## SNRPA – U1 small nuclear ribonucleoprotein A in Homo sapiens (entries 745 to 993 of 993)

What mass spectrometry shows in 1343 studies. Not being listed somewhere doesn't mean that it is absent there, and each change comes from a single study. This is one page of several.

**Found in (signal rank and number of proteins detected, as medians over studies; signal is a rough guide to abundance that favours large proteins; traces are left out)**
* left atrium	#2500 of 5300 (1 study)
* myocardium	#1900 of 2800 (1 study)
* heart	#1900 of 2800 (3 studies, 1100 to 2100)
* left ventricle	#2700 of 5600 (4 studies, 2700 to 5000)
* Tig120 fibroblasts	#2100 of 3500 (1 study)
* paraganglioma	#2100 of 3500 (1 study)
* skull bone marrow	#2400 of 4300 (1 study)
* SNU-C5 cells (Homo sapiens with Escherichia coli)	#3500 of 9100 (1 study)
* SNU-C5 cells	#3300 of 8000 (1 study)
* white matter	#2700 of 5200 (2 studies, 2400 to 3000)
* CD34+ hematopoietic stem/progenitor cells	#3100 of 7000 (1 study)
* 1BR3-hTERT cells	#3300 of 7400 (1 study)
* bone marrow stromal stem cells	#2400 of 3700 (1 study)
* urothelial cells	#3700 of 7500 (1 study)
* organotypic epidermis	#3500 of 6700 (1 study)
* HFF cells infected with parasites (Toxoplasma gondii with Homo sapiens)	#2700 of 4000 (1 study)
* urothelial cells (Homo sapiens with BK polyomavirus)	#3800 of 7500 (1 study)
* renal proximal tubular epithelial cells	#3800 of 7500 (1 study)
* A549 cells (Homo sapiens with Human adenovirus C serotype 5)	#3300 of 5600 (1 study)
* renal proximal tubular epithelial cells (Homo sapiens with BK polyomavirus)	#3800 of 7500 (1 study)
* EGI-1 cells	#3400 of 5800 (1 study)
* carotid atherosclerotic plaque	#3000 of 4400 (1 study)
* hippocampus	#3300 of 4800 (1 study)
* pleura	#3600 of 5500 (1 study)

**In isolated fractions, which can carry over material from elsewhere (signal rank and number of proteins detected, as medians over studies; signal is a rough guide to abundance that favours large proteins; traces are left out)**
* MDS-L cells, nucleus	#27 of 2400 (1 study)
* REH cells, nucleus	#39 of 1400 (1 study)
* Jurkat cells, nucleus	#60 of 1900 (1 study)
* HD-MB03 cells, nucleus	#68 of 2200 (1 study)
* HEK293F cells, nucleus	#120 of 5100 (1 study)
* HEK293 cells, Sarkosyl-soluble fraction	#150 of 3300 (1 study)
* rhabdomyosarcoma cells, membranes	#200 of 4500 (1 study)
* SU-DHL-5 cells, chromatin	#180 of 3400 (1 study)
* H1299 cells, extracellular vesicles	#82 of 640 (1 study)
* HAP1 cells, nucleus	#160 of 2400 (1 study)
* HEK293 cells, nucleus	#120 of 1200 (1 study)
* BLaER1 cells, chromatin	#240 of 4800 (1 study)
* KBM-7 cells, chromatin	#210 of 3200 (1 study)
* U2OS cells, microtubule-enriched residue	#200 of 2800 (1 study)
* U2OS cells, nucleus	#200 of 2300 (2 studies, 140 to 260)
* A549 cells, nucleus	#170 of 1500 (1 study)
* MCF7 cells, extracellular vesicles	#250 of 2600 (1 study)
* U2OS cells, chromatin	#320 of 4400 (2 studies, 89 to 550)
* foreskin fibroblasts, nucleus	#360 of 4500 (1 study)
* COLO 205 cells, culture medium	#270 of 2200 (1 study)
* HEK293 cells, chromatin	#400 of 4500 (1 study)
* SH-SY5Y cells, cell surface	#320 of 2300 (1 study)
* spinal microtissues, culture medium	#190 of 830 (1 study)
* LoVo cells, culture medium	#320 of 2100 (1 study)
* HEK293 cells, exported nanoparticle-condensate complexes	#350 of 2500 (1 study)
* fibroblasts, nucleus	#570 of 6600 (1 study)
* HEK293 cells, nucleoplasm	#460 of 4000 (1 study)
* HT-29 cells, culture medium	#340 of 2200 (1 study)
* colorectal cancer cell lines, culture medium	#470 of 4100 (1 study)
* induced pluripotent stem cells, mitochondria-enriched membranes	#420 of 3300 (1 study)
* HL-60 cells, nucleus	#300 of 1600 (2 studies, 220 to 380)
* fibroblasts, nucleus (Homo sapiens with Murine respirovirus)	#610 of 6600 (1 study)
* kidney organoids, cellular fraction	#480 of 4100 (1 study)
* Huh7 cells, culture medium	#290 of 1400 (1 study)
* HCT116 cells, culture medium	#390 of 2400 (2 studies, 340 to 440)
* HEK293T cells, microsomes	#650 of 6400 (1 study)
* pancreatic cancer cell lines, culture medium	#540 of 4100 (1 study)
* MIA PaCa-2 cells, membranes	#410 of 2300 (1 study)
* lung cancer cell lines, culture medium	#560 of 4100 (1 study)
* MDA-MB-231 cells, nucleus	#610 of 4600 (1 study)
* induced pluripotent stem cells, culture medium	#360 of 1600 (1 study)
* HEK293 cells, culture medium	#460 of 2500 (1 study)
* neuroblastoma tumoroids, culture medium	#320 of 1200 (1 study)
* HEK293T cells, FUS droplets	#460 of 2400 (1 study)
* Huh7 cells, polysomes	#310 of 1100 (1 study)
* AC16 cells, extracellular vesicles	#420 of 2000 (1 study)
* THP-1 cells, culture medium	#440 of 2000 (1 study)
* HCT116 cells, nucleus	#520 of 2700 (3 studies, 170 to 550)
* foreskin fibroblasts, cytoplasm	#790 of 5900 (1 study)
* IMR-90 cells, soluble fraction	#870 of 7100 (1 study)
* aorta, heparin cation exchange peak	#450 of 1900 (1 study)
* K562 cells, NP-40-soluble fraction	#780 of 5400 (1 study)
* KE-37 cells, centrosomes	#580 of 3000 (1 study)
* kidney organoids, extracellular matrix	#650 of 3500 (1 study)
* cancer-associated fibroblasts, culture medium	#700 of 4100 (1 study)
* breast cancer cell lines, culture medium	#420 of 1500 (1 study)
* MIA PaCa-2 cells, culture medium	#570 of 2600 (1 study)
* glioblastoma cells, culture medium	#540 of 2300 (1 study)
* Caco-2 cells, culture medium	#530 of 2200 (1 study)
* WI-26 fibroblasts, culture medium	#520 of 2000 (1 study)
* RPE1 cells, chromatin	#800 of 4600 (1 study)
* KG-1a cells, SMA-resistant membranes	#630 of 2700 (1 study)
* MEG-01 cells, secretome	#600 of 2300 (1 study)
* MDA-MB-231 cells, cytosol	#820 of 4200 (1 study)
* KM12L4a cells, culture medium	#660 of 2700 (1 study)
* LS1034 cells, culture medium	#960 of 5700 (1 study)
* 3D bone model, culture medium	#600 of 2300 (1 study)
* brain microvascular endothelial cells, extracellular vesicles	#690 of 2900 (1 study)
* PC-3 cells, membranes	#870 of 4600 (1 study)
* SW480 cells, culture medium	#790 of 3700 (2 studies, 410 to 1200)
* HBEC34-KT cells, culture medium	#930 of 5000 (1 study)
* 16HBE14o- cells, microvesicles	#820 of 3800 (1 study)
* HCT116 cells, cytoplasm	#760 of 3200 (1 study)
* HUVEC, culture medium	#750 of 3100 (1 study)
* HCT116 cells, mitochondria	#710 of 2700 (1 study)
* iPSC-derived astrocytes, culture medium	#770 of 3100 (1 study)
* BxPC-3 cells, culture medium	#690 of 2600 (1 study)
* HNSCC cell lines, culture medium	#770 of 3000 (1 study)
* NGP cells, plasma membrane	#1000 of 5500 (1 study)
* NCI-H358 cells in decellularized lung scaffold, extracellular matrix extract (Homo sapiens with Rattus norvegicus)	#800 of 3000 (1 study)
* MDA-MB-468 cells, culture medium	#720 of 2400 (1 study)
* HEK293 cells, cytosol	#950 of 3500 (1 study)
* Jurkat cells, extracellular vesicles	#1000 of 3600 (1 study)
* ASC52telo cells, extracellular vesicles	#1000 of 3700 (1 study)
* cerebral cortex, microvessels	#1400 of 6100 (1 study)
* HEK293F cells, cytoplasm	#1400 of 5700 (1 study)
* hippocampus, RIPA buffer extract	#1200 of 4200 (1 study)
* retina, RIPA buffer extract	#1300 of 4600 (1 study)
* angular gyrus, sarkosyl-insoluble fraction	#1700 of 7500 (1 study)
* naive pluripotent stem cells, chromatin	#1500 of 5600 (1 study)

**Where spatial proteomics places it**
* nucleus	U2OS cells, NCI-H1568 cells, NCI-H1975 cells, NCI-H2009 cells, NCI-H727 cells, liver, HEK293 cells, SGBS adipocytes, SGBS preadipocytes, THP-1 cells, HCT116 cells, CFBE41o- cells

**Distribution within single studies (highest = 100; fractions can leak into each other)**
* KYSE-270 cells 100, SU.86.86 cells 99, TT cells 57, COR-L24 cells 48
* SW1990 cells 100, MIA PaCa-2 cells 80, HPAC cells 61, Panc 10.05 cells 54, down to PANC-1 cells 33
* astrocytes membranes 100, GIN28 cells membranes 55, GIN8 cells membranes 45
* gastric tumor tissue immune cells 100, gastric tumor tissue 67, gastric tumor stroma 45
* fractions of neural stem cells: nucleus 100, whole 42, cytosol 30
* fractions of HEK293T cells: microsomes 100, whole 82, REEP5-positive ER membrane vesicles 27
* fractions of HEK293T cells: microsomes 100, whole 66, SEC61b-positive ER membrane vesicles 26
* fractions of MDA-MB-231 cells: small extracellular vesicles 100, large extracellular vesicles 93, blebbisomes 65

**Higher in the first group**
* primary human brain astrocytes cultured from healthy cortical tissue; HIV-1 and SARS-CoV-2 co-infection vs mock: 1.5× (n=3)
* human cerebral organoids derived from stem cells; day 25 vs day 0 of differentiation: 1.3× (n=4)
* human neocortex-derived neuroepithelial stem cell cultures; 120 days of differentiation vs undifferentiated stem cells: 3× (n=2)
* detergent-insoluble fraction of dorsolateral prefrontal cortex from human post-mortem brain; Alzheimer's disease vs healthy control: 5.8× (n=12)
* esophageal biopsies from people; active eosinophilic esophagitis vs controls without active disease: 2.4× (n=15)
* human HEK293T cells; POMGNT1 knockout vs wild type: quantified only in POMGNT1 knockout (n=5)
* human HMC3 microglial cells; narciclasine (24 h) vs DMSO: 1.6× (n=3)
* polysomes isolated from human Huh7 cells; poliovirus (4 h) vs mock: 2× (n=3)
* human induced pluripotent stem cells 201B7 vs human dermal fibroblasts HDF1388 in culture; iPSC 201B7 vs parental dermal fibroblasts: 1.8× (n=3)
* human Jurkat T cells; activation for 6 h vs unstimulated: 1.7× (n=3)
* liver tissue from patients with hepatocellular carcinoma; hepatocellular carcinoma tumor vs adjacent non-tumor tissue: 1.8× (n=124)
* RIPA-soluble protein fraction of human liver tissue; severe alcohol-related hepatitis vs healthy liver: 1.7× (n=11)
* human MCF-7 breast cancer cells FACS-sorted from 3D spheroids; co-culture with neural progenitor cells vs spheroids alone: 1.6× (n=4)
* human MDA-MB-231 breast cancer cells; WEHI-092 (6 h) vs DMSO: 1.7× (n=5)
* WHO grade I meningioma tumour tissue from patients; formalin-fixed paraffin-embedded vs fresh frozen preservation: 2.4× (n=8)
* human MM.1S multiple myeloma cells; E14 (1 µM, 18 h) vs DMSO: 1.7× (n=4)
* extracellular vesicles secreted by human MOLM-14 acute myeloid leukemia cells; 100 nM crenolanib vs DMSO control: 1.5× (n=3)
* extracellular vesicles secreted by human MOLM-14 acute myeloid leukemia cells; 10 nM crenolanib plus 50 nM HPI-1 vs DMSO control: 1.4× (n=3)
* formalin-fixed paraffin-embedded pancreas tissue from people; acinar cell carcinoma vs normal: 1.6× (n=9)
* formalin-fixed paraffin-embedded pancreas tissue from people; pancreatoblastoma vs normal: 2.2× (n=9)
* formalin-fixed paraffin-embedded soft tissue sarcoma tumours from patients; synovial sarcoma vs undifferentiated pleomorphic sarcoma: 1.8× (n=8)
* culture supernatant of human THP-1 cells; TNF plus cycloheximide (24 h) vs before treatment: 2.4× (n=4)
* chromatin fraction of human U2OS cells; H2O2 (20 min) vs untreated: 1.8× (n=4)
* chromatin fraction of human U2OS cells; H2O2 (60 min) vs untreated: 2.1× (n=4)
* culture supernatant of human U937 cells; TNF plus Smac mimetic plus IDN-6556 (7 h) vs untreated: 2.2× (n=4)

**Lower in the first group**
* human ASC/TERT1 adipose-derived mesenchymal stem cells carrying an empty vector; osteogenic induction for 14 days vs growth medium (day 0), mock control cells: 1.6× (n=3)
* primary B cells isolated from human peripheral blood and cultured; EBV infection (7 days) vs uninfected: 1.3× (n=3)
* primary B cells isolated from human peripheral blood and cultured; EBV infection (14 days) vs uninfected: 1.4× (n=3)
* primary B cells isolated from human peripheral blood and cultured; EBV infection (28 days) vs uninfected: 1.5× (n=3)
* 10-week cortical organoids differentiated from human induced pluripotent stem cells vs human induced pluripotent stem cells (UCLiOO017-A-1 line); cortical organoids (BrainPhys medium) vs undifferentiated iPSCs: 2.1× (n=3)
* human neocortex-derived neuroepithelial stem cell cultures; 60 days of differentiation vs undifferentiated stem cells: 1.9× (n=3)
* human neocortex-derived neuroepithelial stem cell cultures; 90 days of differentiation vs undifferentiated stem cells: 1.9× (n=3)
* human hematopoietic stem cells cultured ex vivo; day 11 vs day 7 of culture: 2× (n=4)
* human hTERT RPE-1 retinal pigment epithelial cells; ionizing radiation-induced senescence vs proliferating cells: 1.8× (n=4)
* human hiPSC-derived Ngn2-induced neurons vs human hiPSCs; Ngn2-induced neurons (18 days) vs hiPSCs: 1.6× (n=2)
* human iPSC-derived cells carrying doxycycline-inducible NGN2, cultured feeder-free; day 7 of neuronal induction vs undifferentiated iPSCs: 1.8× (n=3)
* human iPSC-derived cells carrying doxycycline-inducible NGN2, cultured feeder-free; day 14 of neuronal induction vs undifferentiated iPSCs: 2.2× (n=3)
* human KOLF2.1J iPSCs differentiated into neurons in culture; day 10 of neuronal differentiation vs undifferentiated iPSCs: 1.6× (n=5)
* human KOLF2.1J iPSCs differentiated into neurons in culture; day 14 of neuronal differentiation vs undifferentiated iPSCs: 1.7× (n=5)
* human KOLF2.1J iPSCs differentiated into neurons in culture; day 21 of neuronal differentiation vs undifferentiated iPSCs: 2.2× (n=5)
* human KOLF2.1J iPSCs differentiated into neurons in culture; day 28 of neuronal differentiation vs undifferentiated iPSCs: 1.7× (n=5)
* human Ff-I01 iPSCs differentiated into hepatocyte-like cells in 2D culture; day 11 of differentiation vs day 0 iPSCs: 1.3× (n=3)
* human Ff-I01 iPSCs differentiated into hepatocyte-like cells in 2D culture; day 13 of differentiation vs day 0 iPSCs: 1.6× (n=3)
* human Ff-I01 iPSCs differentiated into hepatocyte-like cells in 2D culture; day 17 of differentiation vs day 0 iPSCs: 1.5× (n=2)
* human Ff-I01 iPSCs differentiated into hepatocyte-like cells in 2D culture; day 21 of differentiation vs day 0 iPSCs: 2.1× (n=3)
* lysosomes isolated by Lyso-IP from human K562 CRISPRi cells (total lysosomal extract); MYLIP knockdown vs non-targeting control: 1.6× (n=3)
* lysosomes isolated by Lyso-IP from human K562 CRISPRi cells (total lysosomal extract); ATP6V1E1 knockdown vs non-targeting control: 2.4× (n=3)
* human KM-12 colorectal cancer cells; 100 nM CG-428 (2 h) vs DMSO: 3.2× (n=3)
* immortalized human KM155C25 skeletal muscle satellite cells; differentiation day 3 (72 h) vs proliferating myoblasts (day -1): 1.3× (n=3)
* immortalized human KM155C25 skeletal muscle satellite cells; differentiation day 4 (96 h) vs proliferating myoblasts (day -1): 1.4× (n=3)
* human LNCaP prostate cancer cells grown in 2D culture; apalutamide-resistant vs parental: 2× (n=3)
* human iPSC-derived patterned motor neurons; differentiation time point 10 vs time point 1: 3.7× (n=2)
* human PaTu-8902 pancreatic cancer cells; 5 uM brequinar (7 days) vs DMSO: 1.4× (n=3)
* human PC3 prostate cancer cells vs human RWPE-1 benign prostate epithelial cells; PC3 prostate cancer cells vs benign RWPE-1 cells, both in MEM: 1.7× (n=3)
* human ReNcell neural stem cells differentiated into neurons; day 8 vs day 0 of neuronal induction, 2D culture: 1.6× (n=2)
* human ReNcell neural stem cells differentiated into neurons; day 18 vs day 0 of neuronal induction, 2D culture: 1.9× (n=2)
* human ReNcell neural stem cells differentiated into neurons; day 18 vs day 0 of neuronal induction, 3D culture: 2.3× (n=2)
* full-thickness skin biopsies from leg wounds of healthy older adults; 2 days after wounding vs 1 day after wounding: 1.3× (n=14)
* human SW1222 colorectal cancer cells; hypoxia vs normoxia, both at pH 7.4: 2.3× (n=3)
* serum-free conditioned medium from PMA-differentiated human THP-1 macrophages; M1 polarisation (IFN-γ and LPS) vs unpolarised M0: quantified only in M0 (n=3)
* human U937 promonocytic cells; DON plus prostratin vs untreated: 1.3× (n=3)

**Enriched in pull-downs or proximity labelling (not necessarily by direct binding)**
* anti-FLAG pull-downs from human cells expressing FLAG-tagged constructs; RP11-433J24.5 microprotein pull-down vs FLAG control: 2.2× (n=3)
* immunoprecipitates from cultured human cells carrying a control Renilla sgRNA; DHX15 pull-down vs control IgG: 4.7× (n=3)
* streptavidin pull-downs of biotinylated proteins from fixed human cultured cells; XIST RNA FISH+ labeling vs control: 2.5× (n=3)
* streptavidin bead pull-downs from lysates of differentiated human KM571 muscle cells; LNA phosphorothioate SSO pull-down vs beads alone: 14× (n=3)
* streptavidin bead pull-downs from lysates of differentiated human KM571 muscle cells; tcDNA phosphorothioate SSO pull-down vs beads alone: 11× (n=3)
* streptavidin bead pull-downs from lysates of differentiated human KM571 muscle cells; tcDNA TSB-T3 pull-down vs beads alone: 4.8× (n=3)
* lncRNA RAP-MS pull-downs from human foreskin fibroblasts lytically infected with HCMV Toledo; RNA4.9 sense probe vs antisense probe: quantified only in RNA4.9 sense (n=2)
* nuclear extracts of human FU-UR-1 renal cell carcinoma cells; anti-ASPSCR1 IP vs control IgG IP: 2.1× (n=2)
* streptavidin pull-downs of biotinylated nuclear proteins from human HCT116 cells; RBM42-APEX2 pull-down vs parental control without APEX2, untreated: 6.5× (n=3)
* streptavidin pull-downs of biotinylated nuclear proteins from human HCT116 cells; RBM42-APEX2 pull-down vs parental control without APEX2, both etoposide-treated: 19× (n=3)
* UV-C crosslinked human HCT116 cells, RNA-crosslinked proteins recovered by TREX; U1 snRNA RNase H digestion vs undigested control: 3.1× (n=5)
* nascent DNA iPOND pull-downs from human HCT116 cells; EdU-biotin nascent DNA pull-down vs no biotin-azide control: quantified only in untreated (n=3)
* Strep-tag pull-downs from human HEK293 cells; One-STrEP-LGP2 pull-down vs One-STrEP-Cherry pull-down: quantified only in LGP2 bait (n=3)
* APEX proximity-labelling streptavidin pull-downs from human HEK293 cells expressing mu-opioid receptor; EYA4-APEX vs cytosolic APEX: 15× (n=3)
* streptavidin pull-downs of biotinylated proteins from human HEK293 Flp-In T-REx cells expressing FLAG-TurboID constructs; full-length RNPS1-TurboID vs NLS-TurboID control: quantified only in RNPS1 full-length (n=4)
* streptavidin pull-downs of biotinylated proteins from human HEK293 Flp-In T-REx cells expressing Myc-UltraID constructs; full-length RNPS1-UltraID vs NLS-UltraID control: quantified only in RNPS1 full-length (n=4)
* StrepII pull-downs from human HEK293T cells; StrepII-GIGYF2 pull-down vs mock transfection beads: 15× (n=3)
* StrepII pull-downs from human HEK293T cells; StrepII-GIGYF2 pull-down with RNase A vs mock transfection beads: 9.6× (n=3)
* StrepII pull-downs from human HEK293T cells; StrepII-GIGYF2 pull-down from spliceostatin A-treated cells vs mock transfection beads: 11× (n=3)
* human 293T cells expressing APEX2 alone or APEX2-tagged ER exit site components; APEX2-SEC23B vs APEX2 alone, in parental cells: 2.6× (n=4)
* human 293T cells expressing APEX2 alone or APEX2-tagged ER exit site components; APEX2-SEC23B vs APEX2 alone, in TECPR2 mutant cells: 2.2× (n=4)
* anti-GFP pull-downs from human HEK293T cells expressing EGFP-RBM10 vs anti-GFP pull-downs from human HEK293T cells expressing EGFP; EGFP-RBM10 pull-down vs EGFP alone, both untreated: quantified only in RBM10 untreated (n=3)
* anti-FLAG pull-downs from human HEK293T cells; FLAG-SpCas9 wild type pull-down vs FLAG empty vector: quantified only in Cas9 WT (n=3)
* anti-FLAG pull-downs from human HEK293T cells; FLAG-SpCas9 EAAE mutant pull-down vs FLAG empty vector: quantified only in Cas9 EAAE (n=2)
* anti-HA pull-downs from FBXO31-knockout human HEK293T cells expressing HA-FBXO31(ΔF-box, D334N) vs FBXO31-knockout human HEK293T cells without HA-tagged bait, anti-HA pull-downs; HA-FBXO31(ΔF-box, D334N) pull-down vs no-bait control, untreated cells: 2× (n=3)
* anti-MPO immunoprecipitates from nuclei of human umbilical vein endothelial cells (HUVEC); anti-MPO pull-down after 1 ug/ml MPO for 8 h vs anti-MPO pull-down from untreated cells: quantified only in MPO 8 h (n=3)
* streptavidin bead pull-downs from lysate of human INA-6 myeloma cells; probe BG135 pull-down vs control beads: 4.9× (n=3)
* immunoprecipitates from human induced pluripotent stem cells; anti-FUS IP vs anti-Flag control IP, wild-type, arsenite-stressed: quantified only in WT arsenite FUS IP (n=3)
* immunoprecipitates from human induced pluripotent stem cells; anti-FUS IP vs anti-Flag control IP, FUS P525L mutant, arsenite-stressed: quantified only in P525L arsenite FUS IP (n=3)
* anti-Flag BAR pull-downs from human MCF7-Tet-Off cells with inducible ERα-Flag; ERα-Flag BAR without doxycycline vs with doxycycline (ERα-Flag silenced): 21× (n=3)
* RIME pull-downs from human MCF7 cells; anti-ER pull-down vs rabbit IgG, both DMSO-treated: 2.9× (n=4)
* RIME pull-downs from human MCF7 cells; anti-ER pull-down vs rabbit IgG, both Nutlin-treated: 2.7× (n=4)
* anti-GFP pull-downs from human MDA-MB-231 cells expressing SRSF7-GFP vs anti-GFP pull-downs from human MDA-MB-231 cells expressing GFP; SRSF7-GFP pull-down vs GFP alone, both with DMSO-free untreated cells: 18× (n=4)
* UV-crosslinked human neural progenitor cells (iPSC-derived) in probe pull-downs; circPDE4B probe pull-down vs scrambled probe pull-down: 2.4× (n=5)
* RIME pull-downs from human OCI-Ly7 lymphoma cells; anti-PCGF6 pull-down vs rabbit IgG, DMSO-treated cells: quantified only in PCGF6 DMSO (n=4)
* pull-downs from nuclear and chromatin lysates of human THP-1 cells; CDK11 pull-down vs rabbit IgG, DMSO-treated cells: 5.1× (n=3)

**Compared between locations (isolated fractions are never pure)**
* Homo sapiens; embryonal carcinoma cells vs foreskin fibroblasts: 1.6× higher (n=3)
* Homo sapiens; primary adipocytes vs stromal vascular fraction: 1.7× lower (n=7)
* guanidine-HCl extracts of thoracic aortic aneurysm tissue from patients; heparin cation exchange peak vs protein extract: 7.2× higher (n=4)
* extracellular vesicles isolated by density gradient from postmortem brain tissue of individuals with Alzheimer's disease; density fraction 7 (mitochondria-enriched EVs) vs fraction 4 (endo-lysosomal-enriched EVs): 1.8× lower (n=8)
* Homo sapiens culture medium; CAF secretome vs colorectal cancer cell secretome: 1.4× lower (n=9)
* Homo sapiens CD4+ T cells; nucleus vs cytosol, resting cells: 5× higher (n=3)
* cortical brain tissue of healthy adult humans; isolated cerebral vessels vs bulk cortical tissue: 2.6× higher (n=4)
* Homo sapiens cultured cells; nucleus vs cytoplasm in mock-infected cells: 38× higher (n=4)
* Homo sapiens; embryonic stem cells vs foreskin fibroblasts: 1.7× higher (n=3)
* laser-capture microdissected formalin-fixed lung tissue from humans; epithelium overlying fibroblastic foci vs IPF alveoli: 2× higher (n=11)
* laser-capture microdissected formalin-fixed lung tissue from humans; fibroblastic foci vs IPF alveoli: 2.6× higher (n=12)
* Homo sapiens; foreskin fibroblasts vs HS980 embryonic stem cells: 1.4× lower (n=3)
* Homo sapiens foreskin fibroblasts; nuclear vs cytoplasmic fraction, mock-infected: 3.1× higher (n=3)
* Homo sapiens HEK293F cells; nuclear fraction vs cytoplasmic fraction: 16× higher (n=4)
* human HEK293T cells expressing cleavable epitope-tagged SEC61b; microsomes vs cell lysate: 1.5× higher (n=3)
* extracellular vesicles from conditioned medium of human Jurkat cells; 100,000 g pellet vs 10,000 g pellet: 1.9× lower (n=3)
* sorted cells of the IDH1-mutant astrocytoma-derived line LGG275 after growth factor withdrawal; CD44-negative GLAST-negative oligodendrocyte-like cells vs CD44-positive GLAST-positive astrocyte-like cells: 1.9× higher (n=3)
* human neural stem cells; nucleus vs whole cell input: 2.3× higher (n=4)
* human neural stem cells; nucleus vs cytosol: 3.3× higher (n=4)
* Homo sapiens; RKO cells vs iPSCs: 1.5× higher (n=3)
* human SW480 colorectal cancer cells; small extracellular vesicles vs cell lysate: quantified only in SW480 lysate (n=3)
* Homo sapiens trophectoderm stem cells; extruded nanovesicles vs whole cell lysate: 5× lower (n=5)

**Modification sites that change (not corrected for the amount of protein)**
* K122 acetylation (P09012): human HAP1 cells; MS-275 (3 µM, 24 h) vs untreated: 1.3× lower (n=3)
* K88 ubiquitination (GlyGly on lysine) (P09012): human HepG2 cells stably transduced with lentivirus; serpinc1 overexpression vs control lentivirus: 4.4× lower (n=3)
* S115 phosphorylation (P09012): human NCI-H358 lung cancer cells; MRTX1257 (72 h) vs DMSO: 1.5× lower (n=4)
* S115 phosphorylation (P09012): human MIA PaCa-2 pancreatic cancer cells; MRTX1257 (24 h) vs DMSO: 2.3× higher (n=4)
* S115 phosphorylation (P09012): human PANC-1 pancreatic carcinoma cells; vvDD-IL2 vaccinia virus infection vs mock: 1.6× higher (n=4)
* T118 phosphorylation (P09012): human pluripotent stem cells differentiating into cerebral organoids; 4 days vs 0 min of differentiation: 1.5× lower (n=4)
* T118 phosphorylation (P09012): human pluripotent stem cells differentiating into cerebral organoids; 8 days vs 0 min of differentiation: 1.5× lower (n=4)